**FA 20:1;O**

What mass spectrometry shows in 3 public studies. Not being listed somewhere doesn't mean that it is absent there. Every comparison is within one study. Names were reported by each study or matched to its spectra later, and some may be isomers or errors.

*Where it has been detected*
• whole body (Haemonchus contortus) [1 study]
• brain (Mesocricetus auratus) [1 study]
• epididymal adipose tissue (Mus musculus) [1 study]